SecY-associated proteins in peptidisc-reconstituted Escherichia coli K-12 membranes: anti-FLAG pull-down against control

SecY forms the protein-conducting channel of the bacterial Sec translocon, which moves proteins across or into the inner membrane together with SecE, SecG and the ATPase SecA. Here SecY carried a C-terminal SPA tag with a FLAG epitope, added at its chromosomal locus so that it is expressed at near-native levels. Membrane proteins were reconstituted into detergent-free peptidisc particles, and the bait was captured with anti-FLAG antibodies and compared with control pull-downs.

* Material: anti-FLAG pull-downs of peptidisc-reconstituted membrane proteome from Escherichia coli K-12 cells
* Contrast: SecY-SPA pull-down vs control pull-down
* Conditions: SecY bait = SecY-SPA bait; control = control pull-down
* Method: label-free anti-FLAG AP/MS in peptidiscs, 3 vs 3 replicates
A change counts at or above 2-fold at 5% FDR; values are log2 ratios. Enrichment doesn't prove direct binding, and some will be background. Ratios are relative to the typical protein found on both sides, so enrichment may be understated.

Of 213 proteins compared, 71 were enriched.

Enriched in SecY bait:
* ftsN – Cell division protein FtsN: +7.8, 3/3 agree
* secG – Protein-export membrane protein SecG: +7.0, 3/3 agree
* secF – Protein translocase subunit SecF: +6.4, 3/3 agree
* secD – Protein translocase subunit SecD: +5.0, 3/3 agree
* corA – Magnesium transport protein CorA: +5.0, 3/3 agree
* hemY – Protein HemY: +4.7, 3/3 agree
* nagE – PTS system N-acetylglucosamine-specific EIICBA component: +4.5, 3/3 agree
* ppiD – Periplasmic chaperone PpiD: +4.2, 3/3 agree
* rplN – Large ribosomal subunit protein uL14: +3.8, 3/3 agree
* yidC – Membrane protein insertase YidC: +3.7, 3/3 agree
* ibpA – Small heat shock protein IbpA: +3.6, 3/3 agree
* yfgM – Ancillary SecYEG translocon subunit: +3.5, 3/3 agree
* rpsL – Small ribosomal subunit protein uS12: +3.4, 3/3 agree
* zapG – Z-ring associated protein G: +3.4, 3/3 agree
* dadA – D-amino acid dehydrogenase: +3.3, 3/3 agree
* ftsH – ATP-dependent zinc metalloprotease FtsH: +3.0, 3/3 agree
* ompA – Outer membrane protein A: +3.0, 3/3 agree
* mrcB – Penicillin-binding protein 1B: +3.0, 3/3 agree
* rpsN – Small ribosomal subunit protein uS14: +2.9, 3/3 agree
* hflC – Modulator of FtsH protease HflC: +2.8, 3/3 agree
* hemX – Protein HemX: +2.8, 3/3 agree
* dnaK – Chaperone protein DnaK: +2.4, 3/3 agree
* sdhA – Succinate dehydrogenase flavoprotein subunit: +2.4, 3/3 agree
* rpsR – Small ribosomal subunit protein bS18: +2.3, 3/3 agree
* yibN – Uncharacterized protein YibN: +2.3, 3/3 agree
* rpsF – Small ribosomal subunit protein bS6: +2.2, 3/3 agree
* mdoH – Glucans biosynthesis glucosyltransferase H: +2.0, 3/3 agree
* rne – Ribonuclease E: +2.0, 3/3 agree
* ndh – Type II NADH:quinone oxidoreductase: +2.0, 3/3 agree
* rplU – Large ribosomal subunit protein bL21: +2.0, 3/3 agree
* pntA – NAD(P) transhydrogenase subunit alpha: +2.0, 3/3 agree
* adhE – Bifunctional aldehyde-alcohol dehydrogenase AdhE: +1.9, 3/3 agree
* wbbI – Beta-1,6-galactofuranosyltransferase WbbI: +1.8, 3/3 agree
* rpsM – Small ribosomal subunit protein uS13: +1.8, 3/3 agree
* hflK – Modulator of FtsH protease HflK: +1.7, 3/3 agree
* udp – Uridine phosphorylase: +1.7, 3/3 agree
* gatY – D-tagatose-1,6-bisphosphate aldolase subunit GatY: +1.7, 3/3 agree
* atpD – ATP synthase subunit beta: +1.4, 3/3 agree
* dnaJ – Chaperone protein DnaJ: +1.4, 3/3 agree
* cyoA – Cytochrome bo(3) ubiquinol oxidase subunit 2: +1.4, 3/3 agree
* ftsE – Cell division ATP-binding protein FtsE: +1.3, 3/3 agree
* ptsI – Phosphoenolpyruvate-protein phosphotransferase: +1.2, 3/3 agree
* rplE – Large ribosomal subunit protein uL5: +1.2, 3/3 agree
* lldD – L-lactate dehydrogenase: +1.2, 3/3 agree
* pntB – NAD(P) transhydrogenase subunit beta: +1.2, 3/3 agree
* sdhB – Succinate dehydrogenase iron-sulfur subunit: +1.2, 3/3 agree
* lpp – Major outer membrane lipoprotein Lpp: +1.1, 3/3 agree
* rodZ – Cytoskeleton protein RodZ: +1.0, 3/3 agree

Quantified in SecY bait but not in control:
* hldD – ADP-L-glycero-D-manno-heptose-6-epimerase: 3/3 replicates
* secY – Protein translocase subunit SecY: 3/3 replicates
* secA – Protein translocase subunit SecA: 3/3 replicates
* plsB – Glycerol-3-phosphate acyltransferase: 3/3 replicates
* ygiM – Uncharacterized protein YgiM: 3/3 replicates
* ftsI – Peptidoglycan D,D-transpeptidase FtsI: 3/3 replicates
* secE – Protein translocase subunit SecE: 3/3 replicates
* treB – PTS system trehalose-specific EIIBC component: 3/3 replicates
* ompF – Outer membrane porin F: 3/3 replicates
* deaD – ATP-dependent RNA helicase DeaD: 3/3 replicates
* waaA – 3-deoxy-D-manno-octulosonic acid transferase: 3/3 replicates
* bamD – Outer membrane protein assembly factor BamD: 3/3 replicates
* fabZ – 3-hydroxyacyl-[acyl-carrier-protein] dehydratase FabZ: 3/3 replicates
* ydiH – Uncharacterized protein YdiH: 3/3 replicates
* yicN – Uncharacterized protein YicN: 3/3 replicates
* ylaC – Inner membrane protein YlaC: 3/3 replicates
* mlaF – Intermembrane phospholipid transport system ATP-binding protein MlaF: 3/3 replicates
* wbbJ – Putative lipopolysaccharide biosynthesis O-acetyl transferase WbbJ: 3/3 replicates
* syd – Protein Syd: 3/3 replicates
* mgtA – Magnesium-transporting ATPase, P-type 1: 3/3 replicates
* glpD – Aerobic glycerol-3-phosphate dehydrogenase: 3/3 replicates
* rnr – Ribonuclease R: 3/3 replicates
* phoA – Alkaline phosphatase: 3/3 replicates

SecE and SecA were found only with the SecY bait, and SecG, SecD, SecF, YidC, PpiD and YfgM were strongly enriched, so the expanded holo-translocon co-purifies. Several ribosomal proteins such as uL14 and uS12 are also enriched, which fits ribosomes docking onto the channel during co-translational insertion. FtsN and the FtsH–HflKC protease complex co-purify as well.